## Metabolites in vehicle-treated bloodstream-form Trypanosoma brucei brucei strain 427 (rows 1–262 of 525)

Bloodstream-form Trypanosoma brucei brucei, the extracellular parasite that causes animal trypanosomiasis and is a model for human sleeping sickness, was grown in culture and exposed to DMSO alone for five hours. DMSO is the solvent control in a screen of anti-trypanosomal compounds. Cell pellets were rapidly quenched, washed and extracted in chloroform, methanol and water, then profiled by hydrophilic-interaction LC-MS. Compound names are putative and rest largely on accurate mass.

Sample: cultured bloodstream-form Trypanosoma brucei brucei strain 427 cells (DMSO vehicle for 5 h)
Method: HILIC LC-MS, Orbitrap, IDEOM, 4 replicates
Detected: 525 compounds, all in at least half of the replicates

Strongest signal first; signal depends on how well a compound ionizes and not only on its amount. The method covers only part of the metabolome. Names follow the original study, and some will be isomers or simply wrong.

Phosphocholine
Betaine
Proline
Glutamine
Malic acid
PC 34:2
O-Acetylcarnitine
PC 38:6
N6-Acetyllysine
SM 34:1;O2
Glycerophosphocholine
PC 38:5
Carnitine
Palmitic acid
PC 40:7
Succinic acid
PC 40:6
PC 40:8
PC 36:2
Glycerol 3-phosphate
Choline
PC 38:4
Creatine
Stearic acid
Arginine
UDP-galactose
Glucose 6-phosphate
2-Oxoglutaric acid
ATP
Glycerophosphoinositol
PC 18:2
Glycerophosphoethanolamine
PC 40:5
Gluconic acid
PC P-34:2
Trypanothione disulfide
3-Hydroxy-1-pyrroline-5-carboxylic acid
3-Methyl-2-oxovaleric acid
5-Aminolevulinic acid
Glutamic acid
Xylonolactone
LPC 18:0
Inositol 1,2-cyclic phosphate
Cer 18:1;O2/16:0
GlcCer 14:1;O2/24:0;O
PI 36:2
PC 42:8
Alanine
GlcCer 14:1;O2/22:0;O
Pyruvic acid
PS O-36:2
Glucose
Fructose 6-phosphate
Phosphonoacetaldehyde
3-Phosphoglyceric acid
PC 22:6
LPC 16:0
ADP
Creatinine
N-Undecanoylglycine
N-Acetylornithine
S-Adenosylmethionine
Dihydrobiopterin
LPC 22:5
UTP
PI 36:1
Threonine
FA 18:1
Indolepyruvic acid
LPC 18:1
Picolinamide
Mannitol
PC 44:10
Adenine
4-Hydroxyhexan-3-one
Octanoic acid
PE P-36:2
PI 40:5
Methionine
Histidine
LPC 22:4
PI 40:4
PC 22:6_22:6
Xanthine
3-Methylhistidine
Valine
FA 20:4
PC 42:10
PI 40:6
PS 36:0
Cystathionine
Nalpha-Methylhistidine
Hypoxanthine
Leucine
Ornithine
GTP
4-Oxoproline
GDP
Fructosamine
Citric acid
Glycerophosphoglycerol
PE 42:5
2-Hydroxy-2,4-pentadienoic acid
Lactic acid
N6,N6,N6-Trimethyllysine
Aspartic acid
PI 34:2
4-Hydroxybenzaldehyde
2,3,4-Trihydroxybutanoic acid
Serine
PC 44:9
Phenylalanine
PI 34:1
Taurine
Citrulline
NAD+
Propanoyl phosphate
CoA
Cysteine-mercaptoethanol disulfide
PC 32:0
AMP
UDP
6-Acetamido-2-oxohexanoic acid
Hydroxyacetone phosphate
Pseudouridine
Nonulose 9-phosphate
Lauric acid
Trp-Trp-Tyr-Tyr
Ribose 5-phosphate
2,3,4,5-Tetrahydropyridine-2-carboxylic acid
Tyrosine
FA 7:0
Cholesterol sulfate
UDP-N-acetylglucosamine
Glyceric acid
Phytuberin
PG 34:2
PS 36:2
dGDP
Pantothenic acid
Imidazole-5-pyruvic acid
2-Oxoglutaramic acid
2-Oxobutanoic acid
6-Phosphogluconic acid
3-Methyl-2-oxobutanoic acid
Glycerophosphoserine
Asparagine
PE 34:2
PE 42:4
Dihydrothymine
FA 16:1
3-Hydroxy-N-acetylarginine
Dimethylglycine
4-Hydroxyphenylpyruvic acid
Phenyllactic acid
N4-Acetylaminobutanal
CDP-choline
Lysine
3-Dehydroquinic acid
Decanamide
6-Deoxy-5-ketofructose 1-phosphate
SM 32:1;O2
PA 34:2
3-Nitro-2-pentanol
Phosphoenolpyruvic acid
Decanoic acid
SM 34:2;O2
alpha-Irone
Ovothiol A
LPE 18:1
Ile-Phe-Pro-Pro
PE P-34:2
N-Nonanoylglycine
Fructose
N-Acetylglutamate semialdehyde
PE P-36:1
gamma-Butyrobetaine
FA 17:0
Glu-Glu
N-Acetylanthranilic acid
4-Imidazolone-5-propanoic acid
PS 34:0
LPE 18:2
Maleamic acid
Octulose 8-phosphate
Isovaleric acid
NAE 17:0
CDP-ethanolamine
PC P-32:2
Uric acid
Ascorbic acid
N-Ethylsuccinimide
PI 36:3
N-Acetylglucosamine 6-phosphate
PI 36:4
PG 40:4
PS O-18:0/20:5
N-(11Z-Eicosenoyl) ethanolamine
LPC 16:1
LPC O-16:1
2-Hydroxyethylphosphonic acid
Glutathione
PI 38:6
PG 36:4
GDP-mannose
Orotic acid
PA 36:2
Nipecotic acid
PS O-38:4
Deoxyribose
PS O-36:3
FA 22:5
PG 40:5
N-Hydroxyisoleucine
Oleamide
Carbamoyl phosphate
N-Palmitoyl methionine
NADPH
N-Acetylhistidine
FA 18:0;O
Ferulic acid
Ile-Ile-Ile-Val
Docosahexaenoic acid
myo-Inositol
PS 40:4
Phosphodimethylethanolamine
PS 38:4
CAR 5:1
3-Sulfopropanoic acid
PS 40:2
N6,N6-Dimethyllysine
PI 40:7
PG 40:6
Ethyl 3-hydroxybutanoate
LPE P-16:0
Butanoyl phosphate
PS 40:3
LPA 18:2
2-Acetolactic acid
Dihydroxyacetone phosphate
Palmitoyl-CoA
Glucosylgalactosylhydroxylysine
LPE 20:0
4-Hydroxyphenylglyoxylic acid
O-Acetylserine
Coenzyme Q8
NADH
9-Oxononanoic acid
FA 20:0
Tryptophan
Ile-Val
FA 16:0;O
Glu-Glu-Glu
FA 22:4
PE 32:1
3-Aminoisobutanoic acid
6-Amino-2-oxohexanoic acid
3-Methylguanine
Methiin
N6-Acetyl-N6-hydroxylysine
2,3-Dimethylmaleic acid
S-Adenosylhomocysteine

Choline metabolism dominates the top of the list: phosphocholine, glycerophosphocholine, choline and many phosphatidylcholine species rank high, consistent with the large phosphatidylcholine content of trypanosome membranes. Trypanothione disulfide, the oxidised form of the thiol that trypanosomatids use in place of glutathione, is also prominent. Some names further down are mass-based guesses, for example plant or drug-like compounds, and should not be taken at face value.